**Golgi-targeted Mgat2-TurboID proximity labeling versus no-ligase control in Drosophila larval fat body (non-ablated, 0 h)**

Mgat2 is the medial-Golgi N-acetylglucosaminyltransferase II that builds complex N-glycans. Here it was fused to TurboID, a fast biotin ligase that tags nearby proteins, and expressed in the larval fat body, the fly's main secretory organ, in biotin-fed larvae. Biotinylated fat body proteins were captured on NeutrAvidin beads and compared with captures from larvae expressing lacZ without any ligase, which show only naturally biotinylated proteins and background binders. These larvae carried no wing disc ablation system and were sampled at the first time point of a disc-repair time course.

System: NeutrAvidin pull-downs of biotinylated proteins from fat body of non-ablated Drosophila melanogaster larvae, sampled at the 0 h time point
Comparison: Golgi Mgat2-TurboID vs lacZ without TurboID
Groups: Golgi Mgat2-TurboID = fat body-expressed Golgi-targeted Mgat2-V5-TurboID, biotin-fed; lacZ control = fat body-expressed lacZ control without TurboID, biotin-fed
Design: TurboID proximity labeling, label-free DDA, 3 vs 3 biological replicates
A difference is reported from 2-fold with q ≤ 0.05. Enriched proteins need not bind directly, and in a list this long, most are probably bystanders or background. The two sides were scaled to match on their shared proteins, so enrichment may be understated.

Of 691 proteins compared, 172 were enriched.

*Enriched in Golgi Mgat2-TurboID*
Mgat2 (Alpha-1,6-mannosyl-glycoprotein 2-beta-N-acetylglucosaminyltransferase): 3400×, 3/3 agree; Pdi (Protein disulfide-isomerase): 1100×, 3/3 agree; ERp60 (Protein disulfide-isomerase): 1000×, 3/3 agree; Dmel\CG8507 (LD29322p): 1000×, 3/3 agree; MSBP (LD12946p): 820×, 3/3 agree; Tango1 (Transport and Golgi organization protein 1): 680×, 3/3 agree; Dmel\CG2233 (GH20802p): 400×, 3/3 agree; Glg1 (Golgi complex-localized glycoprotein 1, isoform B): 350×, 3/3 agree; Dmel\CG8100 (CG8100, isoform A): 310×, 3/3 agree; Dmel\CG7011 (Endoplasmic reticulum-Golgi intermediate compartment protein 3): 280×, 3/3 agree; nudC (Nuclear migration protein nudC): 240×, 3/3 agree; shv (DnaJ homolog shv): 240×, 3/3 agree; wdp (Protein windpipe): 210×, 3/3 agree; Hmu (Adipocyte plasma membrane-associated protein Hemomucin): 190×, 3/3 agree; Jheh2 (Epoxide hydrolase): 180×, 3/3 agree; CaBP1 (Protein disulfide-isomerase A6 homolog): 180×, 3/3 agree; EG:25E8.1 (CG2918, isoform A): 160×, 3/3 agree; Gp210 (Nuclear pore membrane glycoprotein 210): 140×, 3/3 agree; scf (Reticulocalbin-3): 130×, 3/3 agree; Obp99b (GEO09079p1): 130×, 3/3 agree; BEST:LD29996 (GH21273p): 130×, 3/3 agree; fon (Fondue, isoform B): 120×, 3/3 agree; NTPase (NTPase, isoform F): 110×, 3/3 agree; Pal1 (peptidylamidoglycolate lyase): 99×, 3/3 agree; Prx4 (thioredoxin-dependent peroxiredoxin): 89×, 3/3 agree; Spp (SD07518p): 87×, 3/3 agree; anon-WO0118547.323 (Canopy b): 79×, 3/3 agree; Mppa (Mitochondrial-processing peptidase subunit alpha): 72×, 3/3 agree; Alg12 (Dol-P-Man:Man(7)GlcNAc(2)-PP-Dol alpha-1,6-mannosyltransferase): 70×, 3/3 agree; CCT8 (T-complex protein 1 subunit theta): 67×, 3/3 agree.
Dmel\CG17593 (PAT complex subunit CCDC47): 63×, 3/3 agree; Dmel\CG1371 (Nodal modulator 3): 42×, 3/3 agree; Tep2 (CD109 antigen): 41×, 3/3 agree; CG4972-RA (Nicalin): 40×, 3/3 agree; lig (Lingerer, isoform K): 38×, 3/3 agree; ergic53 (Ergic53, isoform A): 38×, 3/3 agree; PH4alphaEFB (Prolyl 4-hydroxylase alpha-related protein PH4[alpha]EFB): 36×, 3/3 agree; BcDNA:GH09028 (Uncharacterized protein, isoform F): 33×, 3/3 agree; CG3887 (CG3887, isoform B): 30×, 3/3 agree; Lsp1alpha (Larval serum protein 1 alpha chain): 26×, 3/3 agree; Lsp1beta (Larval serum protein 1 beta, isoform B): 24×, 3/3 agree; Msr-110 (Msr-110, isoform C): 24×, 3/3 agree; Hsc70-3 (Heat shock 70-kDa protein cognate 3, isoform E): 23×, 3/3 agree; Uggt (UDP-glucose:glycoprotein glucosyltransferase): 23×, 3/3 agree; Nmt (Glycylpeptide N-tetradecanoyltransferase): 23×, 3/3 agree; G6pd (Glucose-6-phosphate 1-dehydrogenase): 21×, 3/3 agree; Fbp1 (Fat-body protein 1): 21×, 3/3 agree; Edem2 (alpha-1,2-Mannosidase): 21×, 3/3 agree; Gp93 (Glycoprotein 93): 20×, 3/3 agree; Sep15 (Selenoprotein F): 19×, 3/3 agree; Ostgamma (GH11935p): 18×, 3/3 agree; Lpin (Lipin isoform K): 18×, 3/3 agree; Lsp2 (Larval serum protein 2, isoform B): 16×, 3/3 agree; cora (Protein 4.1 homolog): 14×, 3/3 agree; Ns2 (Nucleolar GTP-binding protein 2): 14×, 3/3 agree; FKBP59 (Peptidylprolyl isomerase): 13×, 3/3 agree; eEF1delta (Probable elongation factor 1-delta): 13×, 3/3 agree; Lsp1gamma (Larval serum protein 1 gamma chain): 12×, 3/3 agree; cathD (Cathepsin D): 12×, 3/3 agree; Gp150 (Gp150, isoform D): 12×, 3/3 agree.
lva (Protein lava lamp): 11×, 3/3 agree; BcDNA:GH07921 (CG8108, isoform A): 11×, 3/3 agree; SrpRbeta (Signal recognition particle receptor subunit beta): 11×, 3/3 agree; CG8635 (CG8635, isoform B): 11×, 3/3 agree; msk (D-Importin 7/RanBP7): 10×, 3/3 agree; ClC-b (Chloride channel protein): 10×, 3/3 agree; CG7834 (CG7834, isoform A): 8.3×, 3/3 agree; Torsin (Torsin-like protein): 6.9×, 3/3 agree; larp (La-related protein 1): 5.6×, 3/3 agree; Nup50 (Nuclear pore complex protein Nup50): 5.1×, 3/3 agree; Dmel\CG15717 (CG15717-PA): 5.1×, 3/3 agree; Pgk (Phosphoglycerate kinase): 5×, 3/3 agree; CG34417 (Uncharacterized protein, isoform T): 4.9×, 3/3 agree; eIF3f1 (Eukaryotic translation initiation factor 3 subunit F-1): 4.5×, 3/3 agree; CG42354 (Uncharacterized protein, isoform F): 4.3×, 3/3 agree; Stt3B (Oligosaccharyl transferase 3): 4.3×, 3/3 agree; Tmem131 (Transmembrane protein 131 homolog): 4.2×, 3/3 agree; Bruce (BIR repeat containing ubiquitin-conjugating enzyme, isoform B): 4×, 3/3 agree; apolpp (Apolipophorins): 3.9×, 3/3 agree; HBS1 (Protein HBS1): 3.8×, 3/3 agree; pst (GH06117p): 3.7×, 3/3 agree; Clbn (Ribosome quality control complex subunit NEMF homolog): 3.7×, 3/3 agree; Nup358 (E3 SUMO-protein ligase RanBP2): 3.7×, 3/3 agree; CG31915 (Glycosyltransferase 25 family member): 3.6×, 3/3 agree; alt (Aluminum tubes, isoform G): 3.4×, 3/3 agree; Sec63 (RE14391p): 3.3×, 3/3 agree; Hex-A (Phosphotransferase): 3.3×, 3/3 agree; ATPCL (ATP-citrate synthase): 3.2×, 3/3 agree; spoon (RE73736p): 3×, 3/3 agree; ArfGAP3 (ADP-ribosylation factor GTPase activating protein 3, isoform A): 3×, 3/3 agree.
CG3702 (CG3702, isoform A): 3×, 3/3 agree; Vap33 (LD30122p): 2.9×, 3/3 agree; CG9512 (CG9512, isoform A): 2.9×, 3/3 agree; lqfR (GH02671p): 2.9×, 3/3 agree; Ald (Fructose-bisphosphate aldolase): 2.9×, 3/3 agree; Pvr (PDGF-and VEGF-receptor related, isoform J): 2.9×, 3/3 agree; CG8525 (CG8525, isoform A): 2.7×, 3/3 agree; eRF3 (Ef1alpha-like factor, isoform A): 2.5×, 3/3 agree; Surf4 (Surfeit locus protein 4 homolog): 2.4×, 3/3 agree; DmRH5 (RNA helicase): 2.4×, 3/3 agree; mxt (Eukaryotic translation initiation factor 4E-binding protein Mextli): 2.4×, 3/3 agree; Idh (Isocitrate dehydrogenase): 2.4×, 3/3 agree; PlexA (Plexin A, isoform A): 2.4×, 3/3 agree; Tmem214 (AT01533p): 2.4×, 3/3 agree; CCT2 (T-complex protein 1 subunit beta): 2.3×, 3/3 agree; CG8036 (CG8036, isoform B): 2.3×, 3/3 agree; CG3164 (CG3164, isoform B): 2.2×, 3/3 agree; RpLP0 (60S acidic ribosomal protein P0): 2.2×, 3/3 agree.

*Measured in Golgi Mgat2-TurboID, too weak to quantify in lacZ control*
P58IPK (LD25575p): 3/3 replicates; CG9911 (CG9911, isoform A): 3/3 replicates; Creld (RE58433p): 3/3 replicates; Sil1 (Nucleotide exchange factor Sil1): 3/3 replicates; Fkbp14 (Peptidylprolyl isomerase): 3/3 replicates; CG42336 (Uncharacterized protein, isoform E): 3/3 replicates; prtp (Thioredoxin domain-containing protein 5 homolog): 3/3 replicates; Calr (Calreticulin, isoform B): 3/3 replicates; CG12213 (Uncharacterized protein, isoform C): 3/3 replicates; NUCB1 (Nucleobindin 1): 3/3 replicates; alpha-Man-Ib (alpha-1,2-Mannosidase): 3/3 replicates; GlcAT-I (Galactosylgalactosylxylosylprotein 3-beta-glucuronosyltransferase I): 3/3 replicates.
IM33 (Immune induced molecule 33, isoform A): 3/3 replicates; CG17271 (Uncharacterized protein, isoform A): 3/3 replicates; Fer1HCH (Ferritin heavy chain): 3/3 replicates; Hrd3 (Hrd3, isoform A): 3/3 replicates; Dmel\CG12121 (RE59932p): 3/3 replicates; osi (Electron transfer flavoprotein regulatory factor 1 homolog): 3/3 replicates; TotA (Protein Turandot A): 3/3 replicates; Cnx99A (Calnexin 99A, isoform A): 3/3 replicates; Obp99c (GEO07291p1): 3/3 replicates; FucT6 (Alpha-(1,6)-fucosyltransferase): 3/3 replicates; mys (Integrin beta): 3/3 replicates; Manf (Mesencephalic astrocyte-derived neurotrophic factor homolog): 3/3 replicates.
Pgant5 (Polypeptide N-acetylgalactosaminyltransferase 5): 3/3 replicates; Dmtn (Dementin, isoform H): 3/3 replicates; Sdc (Syndecan): 3/3 replicates; Dmel\CG18563 (LP21446p): 3/3 replicates; Ttc1 (Tetratricopeptide repeat protein 1): 3/3 replicates; Dmel\CG3226 (Calcyclin-binding protein): 3/3 replicates; CG5390-RA (CG5390, isoform A): 3/3 replicates; Stim (Stromal interaction molecule homolog): 3/3 replicates; EP(3)3622 (LD45603p): 3/3 replicates; Edc3 (Enhancer of mRNA-decapping protein 3): 3/3 replicates; GCS2alpha (Glucosidase II subunit alpha): 3/3 replicates; regucalcin (Regucalcin, isoform D): 3/3 replicates.
GCS1 (Glucosidase 1, isoform B): 3/3 replicates; CG2852 (Peptidyl-prolyl cis-trans isomerase): 3/3 replicates; Slmap (Sarcolemmal membrane-associated protein): 3/3 replicates; CG15743 (Uncharacterized protein, isoform B): 3/3 replicates; Atg18a (Autophagy-related 18a, isoform E): 3/3 replicates; NimC2 (Nimrod C2, isoform B): 3/3 replicates; LanA (Laminin subunit alpha): 3/3 replicates; sordd2 (RING-type E3 ubiquitin transferase): 3/3 replicates; Pgam5 (Serine/threonine-protein phosphatase Pgam5, mitochondrial): 3/3 replicates; BEST:GH09393 (UDP-glucuronosyltransferase): 3/3 replicates; l(1)G0289 (LD40707p): 3/3 replicates; Irc (GH11385p): 3/3 replicates.
CG8331 (Receptor expression-enhancing protein): 3/3 replicates; Tom20 (LD34461p): 3/3 replicates; Syt1 (Synaptotagmin 1): 3/3 replicates; anon-WO0172774.58 (LD47970p): 3/3 replicates; CG43742 (Peptidase S1 domain-containing protein): 3/3 replicates; Dmel\CG15784 (IP13321p): 3/3 replicates; GstE12 (Glutathione S transferase E12, isoform A): 3/3 replicates; Droj2 (DnaJ-like-2, isoform A): 3/3 replicates; drpr (Draper, isoform E): 3/3 replicates; eIF4EHP (eIF4E-Homologous protein, isoform D): 3/3 replicates; rudhira (Rudhira, isoform C): 3/3 replicates; GCS2beta (Glucosidase 2 beta subunit, isoform A): 3/3 replicates.
p47 (GH01724p): 3/3 replicates; 142335_at (CG9391, isoform A): 3/3 replicates; TORIP (LD31235p): 3/3 replicates; CG6230-RA (Cation-transporting ATPase): 3/3 replicates.

Apart from the Mgat2 fusion itself, the strongest hits are ER lumenal folding enzymes and chaperones (Pdi, ERp60, CaBP1, shv; calreticulin only in the labeled samples), ER-to-Golgi transport factors such as Tango1 and an ERGIC protein, and the Golgi glycoprotein Glg1. Because the fusion is made in the ER before reaching the Golgi, ER residents are labeled alongside Golgi proteins. The secreted storage protein Lsp1alpha is also enriched.